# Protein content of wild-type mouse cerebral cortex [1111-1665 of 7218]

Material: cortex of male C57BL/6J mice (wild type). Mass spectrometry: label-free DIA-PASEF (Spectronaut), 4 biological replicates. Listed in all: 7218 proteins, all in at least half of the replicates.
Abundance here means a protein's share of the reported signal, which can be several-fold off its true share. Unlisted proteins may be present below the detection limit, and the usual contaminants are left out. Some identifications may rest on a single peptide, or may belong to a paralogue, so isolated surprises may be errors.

Fam49b	130 ppm
Hsbp1	130 ppm
Plpp3	130 ppm
Farp1	130 ppm
Pip4k2c	130 ppm
Clasp2	130 ppm
Slc8a2	130 ppm
Psmb5	130 ppm
Pclo	130 ppm
Rasal1	130 ppm
Psmb2	130 ppm
Ptpn11	130 ppm
Rab4a	130 ppm
Pgm1	130 ppm
Tbc1d10b	130 ppm
Syncrip	130 ppm
Fbxl16	130 ppm
Stk32c	130 ppm
Eif3b	130 ppm
Afg3l2	130 ppm
Cacng3	130 ppm
Hdhd2	130 ppm
G6pdx	130 ppm
Map2k4	130 ppm
Smurf1	130 ppm, seen in 3 of 4
Enpp6	130 ppm
Rab10	130 ppm
Acad9	130 ppm
Plcl1	130 ppm
Icam5	130 ppm
Mat2b	130 ppm
Gphn	130 ppm
Flot1	130 ppm
Trappc2	130 ppm
Uqcrq	130 ppm
Ap3s1	130 ppm
Unc13a	130 ppm
Prpf19	130 ppm
Snph	130 ppm
Eif4a1	130 ppm
Gnl1	130 ppm
Naca	130 ppm
Ppp1r9b	130 ppm
Rpl17	130 ppm
Eif1	120 ppm
Rbfox2	120 ppm
Lgals1	120 ppm
Ndrg4	120 ppm
Hint2	120 ppm
Dync1i1	120 ppm
Spcs2	120 ppm
Gpx1	120 ppm
App	120 ppm
Ola1	120 ppm
Trim3	120 ppm
Hopx	120 ppm
Ppp5c	120 ppm
Rpl28	120 ppm
Eif4e	120 ppm
Iqsec2	120 ppm
Decr1	120 ppm
Alg2	120 ppm
Dera	120 ppm, seen in 2 of 4
Amn1	120 ppm
Trim28	120 ppm
Ap3m2	120 ppm
Gbp9	120 ppm
Pi4ka	120 ppm
Csde1	120 ppm
Nherf1	120 ppm
Fkbp8	120 ppm
Myl6b	120 ppm
Cryab	120 ppm
Ganab	120 ppm
Pls3	120 ppm
Tpd52l2	120 ppm
Eppk1	120 ppm
Dnajc5	120 ppm
Gabra1	120 ppm
Rad23b	120 ppm
Smap1	120 ppm
Set	120 ppm
Gars1	120 ppm
Ubqln2	120 ppm
Ndufa3	120 ppm
Thop1	120 ppm
Lingo1	120 ppm
Slc6a9	120 ppm
Carhsp1	120 ppm
Mecp2	120 ppm
Prkar1a	120 ppm
Wrn	120 ppm
Scg2	120 ppm
Slc8a1	120 ppm
Hmgb2	120 ppm
Synm	120 ppm
Pcyox1	120 ppm
Stub1	120 ppm
Lman2	120 ppm
Pak1	120 ppm
Srgap3	120 ppm
Rpl31	120 ppm
Gatd1	120 ppm
Nebl	120 ppm
Myh9	120 ppm
Praf2	120 ppm
Hspa2	120 ppm
Hdgf	120 ppm
Faah	120 ppm
Aifm1	120 ppm
Ttr	120 ppm
Snu13	120 ppm
Pvalb	120 ppm
Vps33a	120 ppm
Ly6e	120 ppm
Emc4	120 ppm
Erc2	110 ppm
Sez6l2	110 ppm
Ipo5	110 ppm
Prkce	110 ppm
Mecr	110 ppm
Sbf1	110 ppm
Ttc7b	110 ppm
Mpi	110 ppm
Shank3	110 ppm
Rab21	110 ppm
Psmc5	110 ppm
Fam98b	110 ppm
Mtarc2	110 ppm
Gdpd1	110 ppm
Pzp	110 ppm
Ptk2b	110 ppm
Pitpnc1	110 ppm
Cst3	110 ppm
Ube3a	110 ppm
Sorbs2	110 ppm
Pcdh1	110 ppm
Snx19	110 ppm
Olfm1	110 ppm
Fbxo2	110 ppm
Myo18a	110 ppm
Adam23	110 ppm
Adh5	110 ppm
Blvrb	110 ppm
Dnpep	110 ppm
Ppp1r1a	110 ppm
Cops4	110 ppm
Mt-Cyb	110 ppm
Vti1b	110 ppm
Slc41a3	110 ppm
Prxl2a	110 ppm
Atad1	110 ppm
Pitpnm1	110 ppm
Tmem121b	110 ppm
Cbx3	110 ppm
Gm20425	110 ppm
2010300C02Rik	110 ppm
Csnk2a1	110 ppm
Eif2s3x	110 ppm
Ptpra	110 ppm
Mark2	110 ppm
Pals2	110 ppm
Pdhx	110 ppm
Usp14	110 ppm
Sccpdh	110 ppm
Eif3c	110 ppm
Rsph9	110 ppm
Frrs1l	110 ppm
Bphl	110 ppm
Grm3	110 ppm
Cops5	110 ppm
Rpl18a	110 ppm
Grhpr	110 ppm
Pepd	110 ppm
Actr10	110 ppm
Col4a1	110 ppm
Safb	110 ppm
Nras	110 ppm
Vars1	110 ppm
Acaa1a	110 ppm
Ndrg1	110 ppm
Prep	110 ppm
Sri	110 ppm
Phf24	110 ppm
Hint3	110 ppm
Hepacam	110 ppm
Sult4a1	110 ppm
Hnrnpdl	110 ppm
G3bp2	110 ppm
Pa2g4	110 ppm
Tceal5	110 ppm
Cyb5b	110 ppm
Psmb8	110 ppm
Tsc22d1	110 ppm
Ndufs5	100 ppm
Synpr	100 ppm
Dgkb	100 ppm
Exoc3	100 ppm
Hnrnpab	100 ppm
Eif4h	100 ppm
Ptk2	100 ppm
Pdcd6	100 ppm
Ctnnd2	100 ppm
Timm50	100 ppm
Lonp1	100 ppm
Tnfaip8l3	100 ppm
Nono	100 ppm
Ppp1r9a	100 ppm
Mtatp6	100 ppm
Banf1	100 ppm
Nae1	100 ppm
Slc1a4	100 ppm
Sf3b2	100 ppm
Gmps	100 ppm
Arpc1b	100 ppm
Gas7	100 ppm
Tardbp	100 ppm
Acsbg1	100 ppm
Sub1	100 ppm
Mcts1	100 ppm
H2ac20/Hist2h2aa1	100 ppm
Eif4a3	100 ppm
Ap1m1	100 ppm
C1qa	100 ppm
Celf2	100 ppm
Dnajb2	100 ppm
Tmem30a	100 ppm
Gmpr	100 ppm
Ap1g1	100 ppm
Snx3	100 ppm
Fech	100 ppm
Dazap1	100 ppm
Dlgap1	100 ppm
Kif5b	100 ppm
Alyref	100 ppm
Nmt1	100 ppm
Rbbp9	100 ppm
Tars1	100 ppm
Kars1	99 ppm
Chmp4b	99 ppm
Mlec	99 ppm
Hadha	99 ppm
Prkaca	99 ppm
Tmsb4x	99 ppm
Txnl1	99 ppm
Selenbp1	99 ppm
Ppif	99 ppm
Prkar1b	99 ppm
Gnas	99 ppm
Sec24c	99 ppm
Prmt1	99 ppm
Mapre1	99 ppm
Psmd5	98 ppm
Cdipt	98 ppm
Kif1a	98 ppm
Gmfb	98 ppm
Agpat1	98 ppm
Paics	98 ppm
Gpr158	98 ppm
Rdh14	98 ppm
Ocrl	98 ppm
Shisa4	98 ppm
Cdk5	98 ppm
Acot1	98 ppm
Ramac	97 ppm
Cds2	97 ppm
Txndc17	97 ppm
Grin2b	97 ppm
Capn5	97 ppm
Ndufb11	97 ppm
Prkcsh	97 ppm
Btbd17	97 ppm
Gabbr2	97 ppm
H2az1/H2az2	97 ppm
Xpo1	96 ppm
Pacs1	96 ppm
Psmd11	96 ppm
Gps1	96 ppm
Stx7	96 ppm
Reep1	96 ppm
Gabrb3	96 ppm
Itpr1	96 ppm
Adcy5	96 ppm
Tomm40	96 ppm
Myo5c	96 ppm, seen in 3 of 4
Cttnbp2	95 ppm
Arhgef2	95 ppm
Lmnb1	95 ppm
Clu	95 ppm
Pfdn1	95 ppm
Sema4a	95 ppm
Mpp3	95 ppm
Srsf7	95 ppm
Tmx4	95 ppm
Srm	95 ppm
Atl2	95 ppm
Lrpprc	95 ppm
Tomm20	94 ppm
Xpo7	94 ppm
Picalm	94 ppm
Nedd8	94 ppm
Rpl35	94 ppm
Ass1	94 ppm
Ttc39c	94 ppm
Dnajb1	94 ppm
Exog	94 ppm
Nrn1	94 ppm
Arpc5	94 ppm
Pdcd6ip	94 ppm
Usp9x	93 ppm
Chl1	93 ppm
Ttyh1	93 ppm
Agfg1	93 ppm
Serpina3k	93 ppm
Hnrnph3	93 ppm
Stxbp5	93 ppm
Pacsin2	93 ppm
Rab3gap2	93 ppm
Nptx1	93 ppm
Atp1a4	93 ppm
Zc2hc1a	93 ppm
Kcna1	93 ppm
Slc25a13	93 ppm
Tln2	92 ppm
Macrod1	92 ppm
Skt	92 ppm
Cntfr	92 ppm
Efr3b	92 ppm
Sdc3	92 ppm
Srsf10	92 ppm
Stk39	92 ppm
Gng10	91 ppm
Rpl36	91 ppm
Sdr39u1	91 ppm
Snx12	91 ppm
Gsn	91 ppm
Rap1b	91 ppm
Elavl1	91 ppm
Afg3l1	91 ppm
Sacm1l	91 ppm
Diras2	90 ppm
Rab15	90 ppm
Clic4	90 ppm
Hgs	90 ppm
Rpl13a	90 ppm
Cul2	90 ppm
Bcas1	90 ppm
Tnik	90 ppm
Tollip	90 ppm
Arsa	90 ppm
Gpc1	90 ppm
Mtnd1	90 ppm
Mgll	90 ppm
Pnp	90 ppm
Tmem126a	90 ppm
Tomm22	90 ppm
Lrrc59	90 ppm
Eif1ax	89 ppm
Cnn3	89 ppm
Ermn	89 ppm
Cd9	89 ppm
Arpp21	89 ppm
Hars1	89 ppm
Snrpd2	89 ppm
Septin2	89 ppm
Akr1b10	89 ppm
Glrx3	89 ppm
Rps17	89 ppm
Sh3glb1	88 ppm
Stxbp5l	88 ppm
Vps45	88 ppm
Nudt4	88 ppm
Serpinb1a	88 ppm
Fahd2a	88 ppm
Sipa1l1	88 ppm
Mlf2	88 ppm
Opalin	88 ppm
Gltp	88 ppm
Lrrc57	88 ppm
Clvs1	88 ppm
Parn	87 ppm
Lcmt1	87 ppm
Pgls	87 ppm
Slc25a46	87 ppm
Sec31a	87 ppm
Ak5	87 ppm
Erh	87 ppm
Hip1r	87 ppm
Iars2	87 ppm
Lamp5	87 ppm
Hnrnpul1	87 ppm
Itsn1	87 ppm
Fkbp3	86 ppm
Strn	86 ppm
Sec14l2	86 ppm
Hpcal1	86 ppm
Cnksr2	86 ppm
C1qc	86 ppm
Enoph1	86 ppm
Cystm1	86 ppm
Wasf1	86 ppm
Cab39	86 ppm
Numbl	86 ppm
Timm22	86 ppm
Rpl9	86 ppm
Psma2	85 ppm
Trappc3	85 ppm
Scp2	85 ppm
S100a13	85 ppm
Slc25a1	85 ppm
Tmpo	85 ppm
Nudc	85 ppm
Ddost	85 ppm
Rnh1	85 ppm
Gripap1	85 ppm
Dlgap3	85 ppm
Fkbp1b	85 ppm
Psmd3	85 ppm
Slc25a23	85 ppm
Nlgn3	84 ppm
Lrp1	84 ppm
C2cd2l	84 ppm
Mapk8ip1	84 ppm
Tmco1	84 ppm
Cacng8	84 ppm
Atg7	84 ppm
Osbpl1a	84 ppm
Sarnp	84 ppm
Arglu1	84 ppm
Clpp	84 ppm
H1-5	84 ppm
Mtfp1	83 ppm
Doc2a	83 ppm
Cops8	83 ppm
Vma21	83 ppm
Hacd3	83 ppm
Wdr37	83 ppm
Ilf2	83 ppm
Xpnpep1	83 ppm
Hsd17b4	83 ppm
Kcnd2	83 ppm
Acsl1	83 ppm
Kpna1	83 ppm
Ccsap	83 ppm
Chordc1	83 ppm
Ptms	82 ppm
Ubl4a	82 ppm
Cyria	82 ppm
Strn4	82 ppm
Mff	82 ppm
Eri3	82 ppm
Ehd2	82 ppm
Cacnb4	82 ppm
Stmn3	82 ppm
Alad	82 ppm
Stx6	82 ppm
Pten	82 ppm
Bag6	82 ppm
Czib	81 ppm
H1-1	81 ppm
Fnbp1l	81 ppm
Kif21a	81 ppm
Arrb1	81 ppm
Wdfy1	81 ppm
Pnpo	81 ppm
Tm9sf3	81 ppm
Emc1	81 ppm
Mtcl3	81 ppm
Chchd7	81 ppm
Clasp1	81 ppm
Rapgef2	81 ppm
Kirrel2	81 ppm
Rps21	81 ppm
Maob	81 ppm
Slc12a2	80 ppm
Tmem256	80 ppm
Tsc22d3	80 ppm
Tpd52	80 ppm
Plppr4	80 ppm
Psmd7	80 ppm
Isyna1	80 ppm
Tceal3	80 ppm
L2hgdh	80 ppm
Cuta	80 ppm
Impact	80 ppm
Ubxn7	80 ppm
Opcml	80 ppm
Txnrd1	80 ppm
Ubqln1	80 ppm
Abhd12	80 ppm
Tprg1l	80 ppm
Src	80 ppm
Lactb	80 ppm
Vat1	80 ppm
Coasy	80 ppm
Rhot1	79 ppm
Tf	79 ppm
Cyth2	79 ppm
Chchd6	79 ppm
Strap	79 ppm
Cmtm5	79 ppm
Tbcb	79 ppm
Tph2	79 ppm
Mras	79 ppm
Camkk2	79 ppm
Gsr	79 ppm
Mrps34	79 ppm
Dnajb4	79 ppm
Slc25a18	79 ppm
Macf1	79 ppm
Psmd12	79 ppm
Gstz1	79 ppm
Elavl2	78 ppm
Igsf21	78 ppm
Gucy1a2	78 ppm
Eps15l1	78 ppm
Cdc42bpb	78 ppm
Cd99	78 ppm
Acot9	78 ppm
Rab39b	78 ppm
Rcn2	78 ppm
Psmd9	78 ppm
Rpgr	78 ppm
Sec22b	78 ppm
Nmral1	78 ppm
Ssr4	78 ppm
Snta1	78 ppm
Ckap5	78 ppm
Psmc2	78 ppm
Fubp1	77 ppm
Sh3bgrl	77 ppm
Capns1	77 ppm
Snx4	77 ppm
Mink1	77 ppm
Shank2	77 ppm
Polr2m	77 ppm
Gclc	77 ppm
Sms	77 ppm
Dnaja3	77 ppm
Snx1	77 ppm
Tm9sf2	77 ppm
Ntrk3	76 ppm
Acy1	76 ppm
Rap2b	76 ppm
Trim9	76 ppm
Snx2	76 ppm
Hadh	76 ppm
Ppp4c	76 ppm
Dars1	76 ppm
Hycc2	76 ppm
Rps26	76 ppm
Csnk2a2	76 ppm
Ptprs	76 ppm
Rpl6	75 ppm
Klc2	75 ppm